Title: Colonization with a 14-member human gut microbiota versus germ-free: cecal metabolites of BALB/c mice on a fiber-free diet

BALB/c mice colonized with a defined community of 14 human gut bacterial strains were compared with germ-free mice, both fed a fiber-free diet for 40 days. Cationic metabolites in cecal contents were measured by capillary electrophoresis–mass spectrometry, so differences reflect bacterial consumption and production as well as the host's response to colonization.

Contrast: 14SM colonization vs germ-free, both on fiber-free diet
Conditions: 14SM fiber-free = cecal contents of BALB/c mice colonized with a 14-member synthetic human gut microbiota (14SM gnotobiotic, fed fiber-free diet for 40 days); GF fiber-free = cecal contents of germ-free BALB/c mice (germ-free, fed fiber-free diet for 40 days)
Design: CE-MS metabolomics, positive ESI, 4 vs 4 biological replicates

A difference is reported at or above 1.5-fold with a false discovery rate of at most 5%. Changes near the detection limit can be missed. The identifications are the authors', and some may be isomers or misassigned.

Of 129 compounds compared, 50 were higher and 32 lower in “14SM fiber-free” than in “GF fiber-free”.

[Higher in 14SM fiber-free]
Cadaverine — 510x, 4/4 agree
Ornithine — 51x, 4/4 agree
Pipecolic acid — 34x, 4/4 agree
NMN — 25x, 4/4 agree
gamma-Butyrobetaine — 22x, 4/4 agree
N-Acetylputrescine — 16x, 4/4 agree
Acetylcholine — 15x, 4/4 agree
Glu-Glu — 13x, 4/4 agree
Citrulline — 11x, 4/4 agree
5-Aminopentanoic acid — 11x, 4/4 agree
Putrescine — 10x, 4/4 agree
Spermidine — 9.9x, 4/4 agree
Ala-Ala — 8.5x, 4/4 agree
Guanine — 8.1x, 4/4 agree
Taurine — 7.4x, 4/4 agree
N-Acetylornithine — 5.4x, 4/4 agree
beta-Alanine — 5.1x, 4/4 agree
N8-Acetylspermidine — 4.7x, 4/4 agree
Hydroxyproline — 4.2x, 4/4 agree
S-Adenosylhomocysteine — 4.1x, 4/4 agree
N-Acetylglucosylamine — 4x, 4/4 agree
ADMA — 3.2x, 4/4 agree
N1,N12-Diacetylspermine — 3.1x, 4/4 agree
S-Adenosylmethionine — 2.8x, 4/4 agree
Betaine — 2.7x, 4/4 agree
Methionine — 2.7x, 4/4 agree
SDMA — 2.5x, 4/4 agree
6-Aminohexanoic acid — 2.5x, 4/4 agree
N1-Acetylspermidine — 2.4x, 4/4 agree
Gly-Leu — 2.3x, 4/4 agree
Proline — 2.2x, 4/4 agree
Choline — 2.2x, 4/4 agree
N6-Acetyllysine — 2.2x, 4/4 agree
Homoserine — 2.2x, 4/4 agree
2-Guanidinobenzimidazole — 2.1x, 4/4 agree
Dihydrobiopterin — 2.1x, 4/4 agree
Alanine — 2x, 4/4 agree
5-Aminolevulinic acid — 1.8x, 4/4 agree
N6,N6,N6-Trimethyllysine — 1.8x, 4/4 agree
5-Hydroxylysine — 1.7x, 4/4 agree
Sarcosine — 1.6x, 4/4 agree
Lysine — 1.6x, 4/4 agree
N1,N8-Diacetylspermidine — 1.6x, 4/4 agree
Methionine sulfoxide — 1.5x, 4/4 agree
Guanidoacetic acid — 1.5x, 4/4 agree

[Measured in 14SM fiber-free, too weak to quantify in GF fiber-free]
3-Amino-1,2-propanediol — 4/4 replicates
alpha-Methylserine — 4/4 replicates
Adenine — 4/4 replicates
N-Methylalanine — 4/4 replicates
Pyridoxal — 4/4 replicates

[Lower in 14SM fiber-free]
Asparagine — 56x, 4/4 agree
Deoxycytidine — 52x, 4/4 agree
Hypotaurine — 17x, 3/3 agree
Deoxyguanosine — 13x, 3/3 agree
Urocanic acid — 12x, 4/4 agree
Guanosine — 8.6x, 4/4 agree
Threonine — 8.4x, 4/4 agree
Cytidine — 6.7x, 4/4 agree
Gly-Gly — 5.6x, 4/4 agree
Xanthosine — 5.2x, 4/4 agree
N-Acetylhistidine — 4.9x, 4/4 agree
Glutamine — 4.3x, 4/4 agree
Histidine — 4.1x, 4/4 agree
Cystine — 4x, 4/4 agree
Serine — 3.2x, 4/4 agree
4-Guanidinobutanoic acid — 3x, 4/4 agree
Arginine — 2.9x, 4/4 agree
Glutamic acid — 2.9x, 4/4 agree
Glucosamine — 2.8x, 4/4 agree
Uridine — 2.6x, 4/4 agree
Tryptophan — 2.5x, 4/4 agree
CAR 2:0 — 2.4x, 4/4 agree
1-Methyladenosine — 2.3x, 3/3 agree
Aspartic acid — 2.1x, 4/4 agree
5-Oxoproline — 2.1x, 4/4 agree
Betaine aldehyde — 2x, 3/3 agree
Mannosamine — 1.9x, 3/3 agree
1-Methylnicotinamide — 1.9x, 4/4 agree
Thymidine — 1.6x, 4/4 agree

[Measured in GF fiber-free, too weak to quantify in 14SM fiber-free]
2'-Deoxyinosine — 4/4 replicates
Trimethylamine N-oxide — 4/4 replicates
5-Methyl-2'-deoxycytidine — 4/4 replicates

Cadaverine rises about 500-fold, with ornithine, pipecolic acid, 5-aminopentanoic acid, putrescine and spermidine also strongly up, a signature of bacterial decarboxylation and lysine catabolism. Asparagine, threonine, serine and nucleosides such as deoxycytidine, deoxyguanosine and guanosine fall, consistent with their consumption by the community. Trimethylamine N-oxide was detected only in germ-free mice.